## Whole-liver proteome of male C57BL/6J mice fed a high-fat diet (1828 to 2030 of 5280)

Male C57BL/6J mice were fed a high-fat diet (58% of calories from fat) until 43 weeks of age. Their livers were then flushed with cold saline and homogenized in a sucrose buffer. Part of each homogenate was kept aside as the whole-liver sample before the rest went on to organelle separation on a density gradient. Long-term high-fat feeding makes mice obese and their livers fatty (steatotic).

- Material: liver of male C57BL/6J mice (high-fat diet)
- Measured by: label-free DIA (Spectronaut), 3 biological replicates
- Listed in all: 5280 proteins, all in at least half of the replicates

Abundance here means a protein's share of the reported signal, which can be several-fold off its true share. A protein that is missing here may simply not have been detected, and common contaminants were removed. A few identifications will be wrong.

symbol	name	amount (ppm)	found_in
Tfr2	Transferrin receptor protein 2	62	3/3
Mapkapk2	MAP kinase-activated protein kinase 2	62	3/3
Npl	N-acetylneuraminate lyase	62	3/3
Kpna4	Importin subunit alpha-3	62	3/3
Ddx19a	ATP-dependent RNA helicase DDX19A	62	3/3
Clic1	Chloride intracellular channel protein 1	61	3/3
Hdhd3	Haloacid dehalogenase-like hydrolase domain-containing protein 3	61	3/3
Tomm40	Mitochondrial import receptor subunit TOM40 homolog	61	3/3
Crat	Carnitine O-acetyltransferase	61	3/3
Cyp20a1	Cytochrome P450 20A1	61	3/3
Nub1	NEDD8 ultimate buster 1	61	3/3
Lrrc47	Leucine-rich repeat-containing protein 47	61	3/3
Manf	Mesencephalic astrocyte-derived neurotrophic factor	61	3/3
Mvd	Diphosphomevalonate decarboxylase	61	3/3
Psmd14	26S proteasome non-ATPase regulatory subunit 14	61	3/3
Tnks1bp1	182 kDa tankyrase-1-binding protein	61	3/3
Ces1b	Carboxylic ester hydrolase	61	3/3
Urad	2-oxo-4-hydroxy-4-carboxy-5-ureidoimidazoline decarboxylase	61	3/3
Tyw1	S-adenosyl-L-methionine-dependent tRNA 4-demethylwyosine synthase TYW1	61	3/3
Lmf1	Lipase maturation factor 1	61	3/3
Eif3h	Eukaryotic translation initiation factor 3 subunit H	61	3/3
Vps18	Vacuolar protein sorting-associated protein 18 homolog	61	3/3
Dpp7	Dipeptidyl peptidase 2	61	3/3
Hnrnpul2	Heterogeneous nuclear ribonucleoprotein U-like protein 2	60	3/3
H1-0	Histone H1.0	60	3/3
Magoh	Protein mago nashi homolog	60	3/3
Tm7sf2	Delta(14)-sterol reductase TM7SF2	60	3/3
Stbd1	Starch-binding domain-containing protein 1	60	3/3
Map2k2	Dual specificity mitogen-activated protein kinase kinase 2	60	3/3
Vamp7	Vesicle-associated membrane protein 7	60	3/3
Hpgd	15-hydroxyprostaglandin dehydrogenase [NAD(+)]	60	3/3
Phyh	Phytanoyl-CoA dioxygenase, peroxisomal	60	3/3
Abca1	Phospholipid-transporting ATPase ABCA1	60	3/3
Lbr	Delta(14)-sterol reductase LBR	60	3/3
Anxa11	Annexin A11	60	3/3
Prps1	Ribose-phosphate pyrophosphokinase 1	60	3/3
Ptk2	Focal adhesion kinase 1	60	3/3
Lgmn	Legumain	60	3/3
Slc38a4	Sodium-coupled neutral amino acid transporter 4	60	3/3
Trim33	E3 ubiquitin-protein ligase TRIM33	60	3/3
Mapk3	Mitogen-activated protein kinase 3	60	3/3
Nod1	Nucleotide-binding oligomerization domain-containing protein 1	60	3/3
Pvr	Poliovirus receptor	60	2/3
Hbb-b2	Hemoglobin subunit beta-2	60	3/3
Ciao3	Cytosolic iron-sulfur assembly component 3	59	3/3
Pitpnb	Phosphatidylinositol transfer protein beta isoform	59	3/3
Glg1	Golgi apparatus protein 1	59	3/3
Ercc3	General transcription and DNA repair factor IIH helicase/translocase subunit XPB	59	2/3
Ppt1	Palmitoyl-protein thioesterase 1	59	3/3
Ctu2	Cytoplasmic tRNA 2-thiolation protein 2	59	3/3
Ugt1a6	UDP-glucuronosyltransferase 1A6	59	3/3
Heatr5a	HEAT repeat-containing protein 5A	59	3/3
Vapb	Vesicle-associated membrane protein-associated protein B	59	3/3
Tap1	Antigen peptide transporter 1	59	3/3
Ndufaf4	NADH dehydrogenase [ubiquinone] 1 alpha subcomplex assembly factor 4	59	3/3
Gnas	Guanine nucleotide-binding protein G(s) subunit alpha isoforms short	59	3/3
Uba7	Ubiquitin-like modifier-activating enzyme 7	59	3/3
Nfia	Nuclear factor 1 A-type	59	3/3
Atad3a	ATPase family AAA domain-containing protein 3A	59	3/3
Rabl3	Rab-like protein 3	59	3/3
Naa15	Isoform of Q80UM3, N-alpha-acetyltransferase 15, NatA auxiliary subunit	59	3/3
Gm10639	Glutathione transferase	59	3/3
Plin2	Perilipin-2	59	3/3
Fcgrt	IgG receptor FcRn large subunit p51	58	3/3
Pld4	5'-3' exonuclease PLD4	58	3/3
Dtx3l	E3 ubiquitin-protein ligase DTX3L	58	3/3
Mup3	Isoform of P04939, MCG15829, isoform CRA_a	58	3/3
Cmas	N-acylneuraminate cytidylyltransferase	58	3/3
Lsm12	Protein LSM12	58	2/3
Ufc1	Ubiquitin-fold modifier-conjugating enzyme 1	58	3/3
Mavs	Mitochondrial antiviral-signaling protein	58	3/3
Man1a1	Mannosyl-oligosaccharide 1,2-alpha-mannosidase IA	58	3/3
Ruvbl2	RuvB-like 2	58	3/3
Lin7a	Protein lin-7 homolog A	58	3/3
Mpdz	Multiple PDZ domain protein	58	3/3
Tmed4	Transmembrane emp24 domain-containing protein 4	58	3/3
Stat3	Signal transducer and activator of transcription 3	58	3/3
Blmh	Bleomycin hydrolase	58	3/3
Rps3a	Small ribosomal subunit protein eS1	58	3/3
Tox4	TOX high mobility group box family member 4	58	3/3
Lum	Lumican	58	3/3
F7	Coagulation factor VII	57	2/3
Plbd2	Putative phospholipase B-like 2	57	3/3
Abcb10	ATP-binding cassette sub-family B member 10, mitochondrial	57	3/3
Mrps16	Small ribosomal subunit protein bS16m	57	3/3
Txndc9	Thioredoxin domain-containing protein 9	57	3/3
Mmaa	Methylmalonic aciduria type A homolog, mitochondrial	57	3/3
Amfr	E3 ubiquitin-protein ligase AMFR	57	3/3
Fxn	Frataxin, mitochondrial	57	3/3
Rbms1	RNA-binding motif, single-stranded-interacting protein 1	57	3/3
Safb	Scaffold attachment factor B1	57	3/3
Srr	Serine racemase	57	3/3
Ilf2	Interleukin enhancer-binding factor 2	57	3/3
Pctp	Isoform of P53808, Phosphatidylcholine transfer protein	57	3/3
Uap1	Isoform of Q91YN5, UDP-N-acetylhexosamine pyrophosphorylase	57	3/3
Hnrnpll	Heterogeneous nuclear ribonucleoprotein L-like	57	3/3
Golga4	Golgin subfamily A member 4	57	2/3
Chmp7	Charged multivesicular body protein 7	57	3/3
Bnip1	Vesicle transport protein SEC20	57	3/3
Dynll2	Dynein light chain 2, cytoplasmic	57	3/3
Igkv10-96	Ig kappa chain V-V region HP R16.7	57	2/3
Anpep	Aminopeptidase N	57	3/3
Sfxn1	Sideroflexin-1	57	3/3
Ifi205a	Interferon-activable protein 205-A	56	3/3
Cnpy2	Protein canopy homolog 2	56	3/3
Fubp3	Isoform of Q3TIX6, MCG130458	56	3/3
Nup98	Nuclear pore complex protein Nup98-Nup96	56	3/3
Arhgdib	Rho GDP-dissociation inhibitor 2	56	3/3
Stip1	Stress-induced-phosphoprotein 1	56	3/3
Ctsc	Dipeptidyl peptidase 1	56	3/3
Cask	Peripheral plasma membrane protein CASK	56	3/3
Tsn	Translin	56	3/3
Mrps22	Small ribosomal subunit protein mS22	56	3/3
Uqcrh	Cytochrome b-c1 complex subunit 6, mitochondrial	56	3/3
Tardbp	Isoform of Q921F2, MCG16669, isoform CRA_a	56	3/3
Asgr2	Asialoglycoprotein receptor 2	56	3/3
Nmrk1	Nicotinamide riboside kinase 1	56	3/3
Plg	Plasminogen	56	3/3
Snrnp70	U1 small nuclear ribonucleoprotein 70 kDa	56	3/3
Ppfibp1	Liprin-beta-1	56	3/3
Abhd5	1-acylglycerol-3-phosphate O-acyltransferase ABHD5	55	3/3
Coq7	NADPH-dependent 3-demethoxyubiquinone 3-hydroxylase, mitochondrial	55	3/3
Cyp17a1	Steroid 17-alpha-hydroxylase/17,20 lyase	55	3/3
Hsd3b5	NADPH-dependent 3-keto-steroid reductase Hsd3b5	55	3/3
Usp24	Ubiquitin carboxyl-terminal hydrolase 24	55	3/3
Tmed7	GOLD domain-containing protein	55	3/3
Ckm	Creatine kinase M-type	55	3/3
Wdr81	WD repeat-containing protein 81	55	3/3
Ubqln1	Ubiquilin-1	55	3/3
Dcps	m7GpppX diphosphatase	55	3/3
Serpinh1	Serpin H1	55	3/3
Ca1	Carbonic anhydrase 1	55	3/3
Tsfm	Elongation factor Ts, mitochondrial	55	3/3
Rbp1	Retinol-binding protein 1	55	3/3
Atp6v1c1	V-type proton ATPase subunit C 1	55	3/3
Rnf123	Isoform of Q5XPI3, E3 ubiquitin-protein ligase RNF123	55	3/3
Ociad2	OCIA domain-containing protein 2	55	3/3
Ogt	UDP-N-acetylglucosamine--peptide N-acetylglucosaminyltransferase 110 kDa subunit	55	3/3
Pmm2	Phosphomannomutase 2	54	3/3
Gucy1b1	Guanylate cyclase soluble subunit beta-1	54	3/3
Irf6	Interferon regulatory factor 6	54	3/3
Abhd11	sn-1-specific diacylglycerol lipase ABHD11	54	3/3
Psma6	Proteasome subunit alpha type-6	54	3/3
Fcgr2	Low affinity immunoglobulin gamma Fc region receptor II	54	3/3
MGI:1920042	Uncharacterized protein C2orf72 homolog	54	3/3
Purb	Transcriptional regulator protein Pur-beta	54	3/3
Itgb1	Integrin beta-1	54	3/3
Celf1	CUGBP Elav-like family member 1	54	3/3
Farp1	FERM, ARHGEF and pleckstrin domain-containing protein 1	54	3/3
Tubb5	Tubulin beta-5 chain	54	3/3
Rab1	Isoform of P62821, Ras-related protein Rab-1A	54	3/3
Cnot1	CCR4-NOT transcription complex subunit 1	54	3/3
Abcc3	ATP-binding cassette sub-family C member 3	54	3/3
Mob1b	MOB kinase activator 1B	54	3/3
Scfd2	Sec1 family domain-containing protein 2	54	3/3
Polr2a	DNA-directed RNA polymerase II subunit RPB1	54	3/3
Elovl1	Very long chain fatty acid elongase 1	54	3/3
Evi5	Ecotropic viral integration site 5 protein	54	3/3
Mtdh	Protein LYRIC	54	3/3
Itgav	Integrin alpha-V	54	3/3
F9	Coagulation factor IX	54	3/3
Itih4	Inter alpha-trypsin inhibitor, heavy chain 4	54	3/3
Pin4	Peptidyl-prolyl cis-trans isomerase NIMA-interacting 4	53	3/3
Rufy3	Protein RUFY3	53	3/3
Nup214	Nuclear pore complex protein Nup214	53	3/3
Npm1	Nucleophosmin	53	3/3
Fga	Fibrinogen alpha chain	53	3/3
Abcg5	ATP-binding cassette sub-family G member 5	53	3/3
Reep3	Receptor expression-enhancing protein 3	53	3/3
Zzef1	Zinc finger ZZ-type and EF-hand domain-containing protein 1	53	3/3
Zfx	Zinc finger X-chromosomal protein	53	3/3
Pitpna	Phosphatidylinositol transfer protein alpha isoform	53	3/3
Utrn	Utrophin	53	3/3
Ctnnd1	Isoform of P30999, Catenin delta-1	53	3/3
Prkar2a	Isoform of P12367, Protein kinase, cAMP dependent regulatory, type II alpha	53	3/3
Larp1	La-related protein 1	53	3/3
Adrm1	Proteasomal ubiquitin receptor ADRM1	53	3/3
Mrpl45	Large ribosomal subunit protein mL45	53	3/3
Tnfaip8l1	Tumor necrosis factor alpha-induced protein 8-like protein 1	53	3/3
Pkm	Pyruvate kinase PKM	53	3/3
Nlrx1	NLR family member X1	53	3/3
Pex11g	Peroxisomal membrane protein 11C	53	3/3
Fastkd2	FAST kinase domain-containing protein 2, mitochondrial	53	3/3
Cd68	Macrosialin	53	3/3
Rela	Transcription factor p65	53	3/3
Psmb10	Proteasome subunit beta type-10	53	3/3
Ces1	Liver carboxylesterase 1	53	3/3
Pcyox1	Prenylcysteine oxidase 1	53	3/3
Snx12	Isoform of O70493, Sorting nexin 12, isoform CRA_b	53	3/3
Mrps28	Small ribosomal subunit protein bS1m	52	2/3
Nisch	Nischarin	52	3/3
Vac14	Protein VAC14 homolog	52	3/3
Cct6b	T-complex protein 1 subunit zeta-2	52	3/3
Psma5	Proteasome subunit alpha type-5	52	3/3
Cltb	Clathrin light chain B	52	3/3
Rras	Ras-related protein R-Ras	52	3/3
Lipt1	Lipoyl amidotransferase LIPT1, mitochondrial	52	3/3
Upf1	Regulator of nonsense transcripts 1	52	3/3
Hpcal1	Hippocalcin-like protein 1	52	2/3
Prpf4	U4/U6 small nuclear ribonucleoprotein Prp4	52	3/3
Lmf2	Lipase maturation factor 2	52	3/3
Tmed5	Transmembrane emp24 domain-containing protein 5	52	3/3
Septin11	Septin-11	52	3/3